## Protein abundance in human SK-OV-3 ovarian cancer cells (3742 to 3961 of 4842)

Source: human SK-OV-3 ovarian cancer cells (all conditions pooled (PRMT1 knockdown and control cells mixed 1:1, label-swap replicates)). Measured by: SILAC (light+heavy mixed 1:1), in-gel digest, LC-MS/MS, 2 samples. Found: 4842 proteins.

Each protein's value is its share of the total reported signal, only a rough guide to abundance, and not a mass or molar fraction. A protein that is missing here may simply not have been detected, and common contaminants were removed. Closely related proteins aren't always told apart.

* SCAMP4 (Secretory carrier-associated membrane protein 4): 5.9 ppm
* HOMER3 (Homer protein homolog 3): 5.9 ppm
* SGTB (Small glutamine-rich tetratricopeptide repeat-containing protein beta): 5.9 ppm
* PPOX (Protoporphyrinogen oxidase): 5.9 ppm
* TMEM47 (Transmembrane protein 47): 5.9 ppm
* MED30 (Mediator of RNA polymerase II transcription subunit 30): 5.9 ppm
* RBM19 (Probable RNA-binding protein 19): 5.9 ppm
* SDSL (Serine dehydratase-like): 5.9 ppm
* AMPD2 (AMP deaminase 2): 5.9 ppm
* PTPRA (Receptor-type tyrosine-protein phosphatase alpha): 5.9 ppm
* ZNF622 (Cytoplasmic 60S subunit biogenesis factor ZNF622): 5.9 ppm
* GRB7 (Growth factor receptor-bound protein 7): 5.8 ppm
* MAEA (E3 ubiquitin-protein transferase MAEA): 5.8 ppm
* PAPLN (Papilin): 5.8 ppm
* AGTPBP1 (Cytosolic carboxypeptidase 1): 5.8 ppm
* RBM27 (RNA-binding protein 27): 5.8 ppm
* RABL2B/RABL2A (Rab-like protein 2B): 5.8 ppm
* TGFBI (Transforming growth factor-beta-induced protein ig-h3): 5.8 ppm
* COQ3 (Ubiquinone biosynthesis O-methyltransferase, mitochondrial): 5.8 ppm
* SPTLC2 (Serine palmitoyltransferase 2): 5.8 ppm, detected in 1 of 2
* TOM1 (Target of Myb1 membrane trafficking protein): 5.8 ppm
* PLS1 (Plastin-1): 5.8 ppm
* MPI (Mannose-6-phosphate isomerase): 5.8 ppm
* HARS2 (Histidine--tRNA ligase, mitochondrial): 5.8 ppm
* UBE3C (Ubiquitin-protein ligase E3C): 5.8 ppm
* DHX37 (Probable ATP-dependent RNA helicase DHX37): 5.8 ppm
* PHKG2 (Phosphorylase b kinase gamma catalytic chain, liver/testis isoform): 5.8 ppm
* GADD45GIP1 (Large ribosomal subunit protein mL64): 5.7 ppm
* DYM (Dymeclin): 5.7 ppm
* H3-3A (Histone H3.3): 5.7 ppm
* ATXN3 (Ataxin-3): 5.7 ppm
* RWDD4 (RWD domain-containing protein 4): 5.7 ppm
* MED11 (Mediator of RNA polymerase II transcription subunit 11): 5.7 ppm
* NCK2 (Cytoplasmic protein NCK2): 5.7 ppm
* GDE1 (Glycerophosphodiester phosphodiesterase 1): 5.7 ppm
* MAK16 (Protein MAK16 homolog): 5.7 ppm
* CRYZL1 (Quinone oxidoreductase-like protein 1): 5.7 ppm
* DPY19L1 (Protein C-mannosyl-transferase DPY19L1): 5.7 ppm
* TFB1M (Dimethyladenosine transferase 1, mitochondrial): 5.7 ppm
* ELAC2 (Zinc phosphodiesterase ELAC protein 2): 5.7 ppm
* ARMH3 (Armadillo-like helical domain-containing protein 3): 5.6 ppm
* SELENOI (Ethanolaminephosphotransferase 1): 5.6 ppm
* SETD1A (Histone-lysine N-methyltransferase SETD1A): 5.6 ppm
* CCDC167 (Coiled-coil domain-containing protein 167): 5.6 ppm, detected in 1 of 2
* VANGL1 (Vang-like protein 1): 5.6 ppm
* FAM32A (Protein FAM32A): 5.6 ppm
* BICD1 (Protein bicaudal D homolog 1): 5.6 ppm
* HAUS5 (HAUS augmin-like complex subunit 5): 5.6 ppm
* RBM28 (RNA-binding protein 28): 5.6 ppm
* NPTN (Neuroplastin): 5.6 ppm, detected in 1 of 2
* C18orf32 (UPF0729 protein C18orf32): 5.6 ppm
* ARL15 (ADP-ribosylation factor-like protein 15): 5.6 ppm
* UBXN6 (UBX domain-containing protein 6): 5.6 ppm
* MTPAP (Poly(A) RNA polymerase, mitochondrial): 5.6 ppm
* STX2 (Syntaxin-2): 5.6 ppm
* DNAJB2 (DnaJ homolog subfamily B member 2): 5.6 ppm
* RIDA (2-iminobutanoate/2-iminopropanoate deaminase): 5.6 ppm, detected in 1 of 2
* EPS8 (Epidermal growth factor receptor kinase substrate 8): 5.5 ppm
* FAM20B (Glycosaminoglycan xylosylkinase): 5.5 ppm
* CTDSPL2 (CTD small phosphatase-like protein 2): 5.5 ppm
* HACE1 (E3 ubiquitin-protein ligase HACE1): 5.5 ppm
* COL4A1/COL4A5 (Collagen alpha-1(IV) chain): 5.5 ppm, detected in 1 of 2
* NDUFAF7 (Protein arginine methyltransferase NDUFAF7, mitochondrial): 5.5 ppm
* MCCC1 (Methylcrotonoyl-CoA carboxylase subunit alpha, mitochondrial): 5.5 ppm
* B3GAT3 (Galactosylgalactosylxylosylprotein 3-beta-glucuronosyltransferase 3): 5.5 ppm
* AJUBA (LIM domain-containing protein ajuba): 5.5 ppm
* CCPG1 (Cell cycle progression protein 1): 5.5 ppm
* TTC27 (Tetratricopeptide repeat protein 27): 5.5 ppm
* TIMELESS (Protein timeless homolog): 5.5 ppm
* MTMR2 (Phosphatidylinositol-3,5-bisphosphate 3-phosphatase MTMR2): 5.5 ppm
* PLEKHA5 (Pleckstrin homology domain-containing family A member 5): 5.4 ppm
* MSRA (Mitochondrial peptide methionine sulfoxide reductase): 5.4 ppm
* USE1 (Vesicle transport protein USE1): 5.4 ppm
* FAT1 (Protocadherin Fat 1): 5.4 ppm
* ANKZF1 (tRNA endonuclease ANKZF1): 5.4 ppm, detected in 1 of 2
* CMAS (N-acylneuraminate cytidylyltransferase): 5.4 ppm
* SPAG7 (Sperm-associated antigen 7): 5.4 ppm
* CDR2L (Cerebellar degeneration-related protein 2-like): 5.4 ppm
* CDK12 (Cyclin-dependent kinase 12): 5.4 ppm
* REEP4 (Receptor expression-enhancing protein 4): 5.4 ppm, detected in 1 of 2
* NCBP3 (Nuclear cap-binding protein subunit 3): 5.4 ppm
* PPP3CB (Serine/threonine-protein phosphatase 2B catalytic subunit beta isoform): 5.4 ppm
* MAP2K7 (Dual specificity mitogen-activated protein kinase kinase 7): 5.4 ppm
* TUBGCP4 (Gamma-tubulin complex component 4): 5.4 ppm
* PXMP2 (Peroxisomal membrane protein 2): 5.4 ppm
* COG8 (Conserved oligomeric Golgi complex subunit 8): 5.4 ppm
* COL13A1 (Collagen alpha-1(XIII) chain): 5.4 ppm, detected in 1 of 2
* CCDC90B (Coiled-coil domain-containing protein 90B, mitochondrial): 5.4 ppm
* IREB2 (Iron-responsive element-binding protein 2): 5.4 ppm
* CUX1 (Protein CASP): 5.3 ppm
* MORF4L1 (Mortality factor 4-like protein 1): 5.3 ppm
* RHPN2 (Rhophilin-2): 5.3 ppm
* VPS26C (Vacuolar protein sorting-associated protein 26C): 5.3 ppm, detected in 1 of 2
* BLOC1S5 (Biogenesis of lysosome-related organelles complex 1 subunit 5): 5.3 ppm
* VAMP4 (Vesicle-associated membrane protein 4): 5.3 ppm
* TRIM32 (E3 ubiquitin-protein ligase TRIM32): 5.3 ppm
* CNOT10 (CCR4-NOT transcription complex subunit 10): 5.3 ppm
* NECTIN2 (Nectin-2): 5.3 ppm
* UTP15 (U3 small nucleolar RNA-associated protein 15 homolog): 5.3 ppm
* SEMA3C (Semaphorin-3C): 5.3 ppm
* CDC20 (Cell division cycle protein 20 homolog): 5.3 ppm
* CAMK2G (Calcium/calmodulin-dependent protein kinase type II subunit gamma): 5.3 ppm
* TRIM56 (E3 ubiquitin-protein ligase TRIM56): 5.3 ppm
* MRPS25 (Small ribosomal subunit protein mS25): 5.3 ppm
* EMC6 (ER membrane protein complex subunit 6): 5.3 ppm, detected in 1 of 2
* NCOR1 (Nuclear receptor corepressor 1): 5.3 ppm
* TTC19 (Tetratricopeptide repeat protein 19, mitochondrial): 5.3 ppm
* CCDC61 (Centrosomal protein CCDC61): 5.3 ppm, detected in 1 of 2
* RETREG2 (Reticulophagy regulator 2): 5.3 ppm
* MORC3 (MORC family CW-type zinc finger protein 3): 5.3 ppm
* CIAO2A (Cytosolic iron-sulfur assembly component 2A): 5.3 ppm, detected in 1 of 2
* EHMT2 (Histone-lysine N-methyltransferase EHMT2): 5.3 ppm
* CCNK (Cyclin-K): 5.3 ppm
* BSDC1 (BSD domain-containing protein 1): 5.2 ppm
* TBC1D23 (TBC1 domain family member 23): 5.2 ppm
* MSRB2 (Methionine-R-sulfoxide reductase B2, mitochondrial): 5.2 ppm
* TMEM87A (Transmembrane protein 87A): 5.2 ppm
* FAM169A (Soluble lamin-associated protein of 75 kDa): 5.2 ppm
* MAP3K2 (Mitogen-activated protein kinase kinase kinase 2): 5.2 ppm
* CTH (Cystathionine gamma-lyase): 5.2 ppm
* COQ8B (Atypical kinase COQ8B, mitochondrial): 5.2 ppm
* TAOK3 (Serine/threonine-protein kinase TAO3): 5.2 ppm
* FIS1 (Mitochondrial fission 1 protein): 5.2 ppm, detected in 1 of 2
* C8orf33 (UPF0488 protein C8orf33): 5.2 ppm
* CNOT7 (CCR4-NOT transcription complex subunit 7): 5.2 ppm
* OSBPL11 (Oxysterol-binding protein-related protein 11): 5.2 ppm
* MRPS11 (Small ribosomal subunit protein uS11m): 5.2 ppm
* FN3K (Fructosamine-3-kinase): 5.2 ppm
* RCOR1 (REST corepressor 1): 5.2 ppm
* ZMYND8 (MYND-type zinc finger-containing chromatin reader ZMYND8): 5.2 ppm
* KCTD5 (BTB/POZ domain-containing protein KCTD5): 5.2 ppm
* CEP170B (Centrosomal protein of 170 kDa protein B): 5.2 ppm
* TRIP6 (Thyroid receptor-interacting protein 6): 5.2 ppm
* BAZ1A (Bromodomain adjacent to zinc finger domain protein 1A): 5.1 ppm, detected in 1 of 2
* PSMG3 (Proteasome assembly chaperone 3): 5.1 ppm
* HIGD2A (HIG1 domain family member 2A, mitochondrial): 5.1 ppm, detected in 1 of 2
* RASAL2 (Ras GTPase-activating protein nGAP): 5.1 ppm
* SLC25A20 (Mitochondrial carnitine/acylcarnitine carrier protein): 5.1 ppm
* GATB (Glutamyl-tRNA(Gln) amidotransferase subunit B, mitochondrial): 5.1 ppm
* KIF21A (Kinesin-like protein KIF21A): 5.1 ppm
* SURF1 (Surfeit locus protein 1): 5.1 ppm
* UBE2J2 (Ubiquitin-conjugating enzyme E2 J2): 5.1 ppm
* LIMCH1 (LIM and calponin homology domains-containing protein 1): 5.1 ppm
* PPP2R5C (Serine/threonine-protein phosphatase 2A 56 kDa regulatory subunit gamma isoform): 5.1 ppm
* TOP3B (DNA topoisomerase 3-beta-1): 5.1 ppm
* TIMM9 (Mitochondrial import inner membrane translocase subunit Tim9): 5.1 ppm, detected in 1 of 2
* TRAPPC13 (Trafficking protein particle complex subunit 13): 5 ppm
* DCTN6 (Dynactin subunit 6): 5 ppm, detected in 1 of 2
* EML3 (Echinoderm microtubule-associated protein-like 3): 5 ppm
* JAK1 (Tyrosine-protein kinase JAK1): 5 ppm
* PFKFB2 (6-phosphofructo-2-kinase/fructose-2,6-bisphosphatase 2): 5 ppm
* NOL10 (Nucleolar protein 10): 5 ppm
* SMC5 (Structural maintenance of chromosomes protein 5): 5 ppm
* HINT3 (Adenosine 5'-monophosphoramidase HINT3): 5 ppm
* PLCG2 (1-phosphatidylinositol 4,5-bisphosphate phosphodiesterase gamma-2): 5 ppm
* QPCTL (Glutaminyl-peptide cyclotransferase-like protein): 5 ppm
* PARD6B (Partitioning defective 6 homolog beta): 5 ppm
* ARL2BP (ADP-ribosylation factor-like protein 2-binding protein): 5 ppm
* GALT (Galactose-1-phosphate uridylyltransferase): 5 ppm
* RABEPK (Rab9 effector protein with kelch motifs): 5 ppm
* PYM1 (Partner of Y14 and mago): 4.9 ppm
* AMACR (Alpha-methylacyl-CoA racemase): 4.9 ppm
* MED17 (Mediator of RNA polymerase II transcription subunit 17): 4.9 ppm
* DNTTIP2 (Deoxynucleotidyltransferase terminal-interacting protein 2): 4.9 ppm
* DOCK10 (Dedicator of cytokinesis protein 10): 4.9 ppm
* GTF2H2C/GTF2H2 (General transcription factor IIH subunit 2-like protein): 4.9 ppm
* TTI1 (TELO2-interacting protein 1 homolog): 4.9 ppm
* MAFG/MAFK (Transcription factor MafG): 4.9 ppm
* SLC66A2 (Solute carrier family 66 member 2): 4.9 ppm
* JMY (Junction-mediating and -regulatory protein): 4.9 ppm
* PISD (Phosphatidylserine decarboxylase proenzyme, mitochondrial): 4.9 ppm
* ALS2 (Alsin): 4.9 ppm
* RNF181 (E3 ubiquitin-protein ligase RNF181): 4.9 ppm
* DENND5B (DENN domain-containing protein 5B): 4.9 ppm
* ARFRP1 (ADP-ribosylation factor-related protein 1): 4.9 ppm
* GABPB1 (GA-binding protein subunit beta-1): 4.9 ppm
* IQGAP3 (Ras GTPase-activating-like protein IQGAP3): 4.9 ppm, detected in 1 of 2
* RALGAPB (Ral GTPase-activating protein subunit beta): 4.9 ppm
* BCS1L (Mitochondrial chaperone BCS1): 4.9 ppm
* FAM210A (Protein FAM210A): 4.9 ppm, detected in 1 of 2
* DUS3L (tRNA-dihydrouridine(47) synthase [NAD(P)(+)]-like): 4.8 ppm
* MLYCD (Malonyl-CoA decarboxylase, mitochondrial): 4.8 ppm
* GRIPAP1 (GRIP1-associated protein 1): 4.8 ppm
* MAN2A2 (Alpha-mannosidase 2x): 4.8 ppm
* MTRES1 (Mitochondrial transcription rescue factor 1): 4.8 ppm
* NELFE (Negative elongation factor E): 4.8 ppm
* TP53BP2 (Apoptosis-stimulating of p53 protein 2): 4.8 ppm
* MOB2 (MOB kinase activator 2): 4.8 ppm
* GYG1 (Glycogenin-1): 4.8 ppm
* BRAT1 (Integrator complex assembly factor BRAT1): 4.8 ppm
* RETREG3 (Reticulophagy regulator 3): 4.8 ppm
* SLAIN2 (SLAIN motif-containing protein 2): 4.7 ppm
* MZT2B/MZT2A (Mitotic-spindle organizing protein 2B): 4.7 ppm
* AAGAB (Alpha- and gamma-adaptin-binding protein p34): 4.7 ppm
* SLMAP (Sarcolemmal membrane-associated protein): 4.7 ppm
* EXT2 (Exostosin-2): 4.7 ppm
* WDR7 (WD repeat-containing protein 7): 4.7 ppm
* NLRP6 (NACHT, LRR and PYD domains-containing protein 6): 4.7 ppm
* GINS1 (DNA replication complex GINS protein PSF1): 4.7 ppm
* PEX13 (Peroxisomal membrane protein PEX13): 4.7 ppm
* TBC1D22A (TBC1 domain family member 22A): 4.7 ppm
* PAX8 (Paired box protein Pax-8): 4.7 ppm
* DPYD (Dihydropyrimidine dehydrogenase [NADP(+)]): 4.7 ppm
* CIC (Protein capicua homolog): 4.7 ppm
* RPUSD2 (Pseudouridylate synthase RPUSD2): 4.7 ppm
* ANKRD40 (Ankyrin repeat domain-containing protein 40): 4.7 ppm
* FANCI (Fanconi anemia group I protein): 4.7 ppm
* UBAP1 (Ubiquitin-associated protein 1): 4.7 ppm
* HDHD2 (Haloacid dehalogenase-like hydrolase domain-containing protein 2): 4.6 ppm
* PPP4R2 (Serine/threonine-protein phosphatase 4 regulatory subunit 2): 4.6 ppm
* POLB (DNA polymerase beta): 4.6 ppm
* TTC38 (Tetratricopeptide repeat protein 38): 4.6 ppm, detected in 1 of 2
* TIMM17B (Mitochondrial import inner membrane translocase subunit Tim17-B): 4.6 ppm
* ZNF346 (Zinc finger protein 346): 4.6 ppm
* UTP4 (U3 small nucleolar RNA-associated protein 4 homolog): 4.6 ppm
* ZCCHC8 (Zinc finger CCHC domain-containing protein 8): 4.6 ppm
* SPRYD7 (SPRY domain-containing protein 7): 4.6 ppm
* CGNL1 (Cingulin-like protein 1): 4.6 ppm
* KANSL3 (KAT8 regulatory NSL complex subunit 3): 4.6 ppm
* PRPF38B (Pre-mRNA-splicing factor 38B): 4.6 ppm, detected in 1 of 2